== NME2 Nucleoside diphosphate kinase B in Sus scrofa ==

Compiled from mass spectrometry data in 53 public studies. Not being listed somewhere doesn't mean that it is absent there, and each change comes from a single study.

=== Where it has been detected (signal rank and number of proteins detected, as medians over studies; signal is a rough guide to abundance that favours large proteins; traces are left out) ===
- pancreatic ductal organoids [#42 of 8300 (1 study)]
- WSL cells [#28 of 3300 (2 studies, 24 to 31)]
- pancreas [#130 of 6500 (2 studies, 100 to 150)]
- monocyte-derived macrophages (Sus scrofa with Suid alphaherpesvirus 1) [#23 of 200 (1 study)]
- longissimus dorsi muscle [#130 of 5100 (1 study)]
- IPEC-J2 cells (Sus scrofa with Salmonella enterica) [#100 of 2100 (1 study)]
- left atrium [#180 of 5200 (1 study)]
- right atrium [#180 of 5200 (1 study)]
- cerebral cortex [#170 of 4600 (1 study)]
- caudate nucleus [#180 of 5100 (1 study)]
- airway leukocytes [#130 of 2400 (1 study)]
- left ventricle [#200 of 5000 (1 study)]
- right ventricle [#210 of 5000 (1 study)]
- stomach fundus [#140 of 2400 (1 study)]
- IPEC-J2 cells [#140 of 2000 (1 study)]
- lung [#220 of 4600 (1 study)]
- monocyte-derived macrophages (Sus scrofa with African swine fever virus) [#66 of 420 (2 studies, 38 to 93)]
- lung [#210 of 4200 (2 studies, 180 to 240)]
- distal colon [#180 of 3200 (1 study)]
- Sertoli cells [#28 of 59 (1 study)]
- WSL-R cells [#73 of 390 (1 study)]
- liver [#240 of 3700 (2 studies, 91 to 380)]
- monocyte-derived macrophages [#64 of 270 (2 studies, 21 to 110)]
- duodenum [#230 of 3500 (1 study)]
- fermented sausage (Sus scrofa with Lactococcus lactis) [#170 of 1900 (1 study)]
- lung lower lobe [#230 of 3200 (1 study)]
- lung upper lobe [#230 of 2900 (1 study)]
- stomach pylorus [#240 of 3000 (1 study)]
- cecum [#270 of 3500 (1 study)]
- muscle satellite cells [#230 of 2700 (1 study)]
- anterior pituitary cells [#360 of 6400 (1 study)]
- peripheral blood mononuclear cells [#260 of 2800 (1 study)]
- heart left ventricle [#240 of 2400 (2 studies, 180 to 290)]
- artery [#220 of 2100 (1 study)]
- kidney [#300 of 3300 (1 study)]
- jejunum (Sus scrofa domesticus with Porcine epidemic diarrhea virus) [#190 of 1300 (1 study)]
- breast [#250 of 2200 (1 study)]
- skeletal muscle [#270 of 1800 (4 studies, 240 to 620)]
- jejunum [#230 of 1300 (1 study)]
- endometrium [#500 of 5100 (1 study)]
- heart [#320 of 1700 (3 studies, 200 to 380)]
- ileum [#440 of 3300 (1 study)]
- skeletal muscle (upper arm) [#310 of 1600 (1 study)]
- proximal colon [#480 of 3500 (1 study)]
- skeletal muscle (thigh) [#340 of 1700 (1 study)]
- articular cartilage [#190 of 520 (1 study)]
- liver [#340 of 1500 (1 study)]
- glomerulus [#320 of 1400 (1 study)]
- small intestine submucosa [#330 of 1300 (1 study)]
- jejunum [#570 of 3500 (1 study)]
- triceps brachii muscle [#300 of 950 (1 study)]
- sperm [#390 of 1500 (2 studies, 300 to 470)]
- heart [#410 of 1400 (1 study)]
- retina [#280 of 630 (2 studies, 250 to 320)]
- blood plasma [#360 of 1000 (1 study)]
- biceps femoris muscle [#350 of 910 (1 study)]
- vocal fold [#480 of 1600 (1 study)]
- adenohypophysis [#680 of 2600 (1 study)]
- granulosa cells [#890 of 3700 (2 studies, 660 to 1100)]
- sperm [#700 of 1700 (1 study)]
- skeletal muscle [#520 of 780 (1 study)]

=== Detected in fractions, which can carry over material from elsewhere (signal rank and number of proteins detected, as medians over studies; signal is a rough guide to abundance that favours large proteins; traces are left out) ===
- kidney, cytosol [#56 of 1600 (1 study)]
- liver, cytosol [#81 of 1300 (1 study)]
- artery, decellularized extracellular matrix [#190 of 2400 (1 study)]
- gastric parietal cells, stimulation-associated vesicles [#250 of 2400 (1 study)]
- gastric parietal cells, tubulovesicles [#300 of 2400 (1 study)]
- seminal plasma, extracellular vesicles [#290 of 1700 (3 studies, 210 to 340)]
- liver, microsomes [#430 of 1800 (1 study)]

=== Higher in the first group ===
- GHR knockout vs wild type — adenohypophysis of 6-month-old pigs — 1.6x (n=4)
- abdominal sepsis with early APRV vs sham laparotomy — blood plasma of female Yorkshire pigs depleted of abundant proteins, 36 h into the experiment — 2.3x (n=4)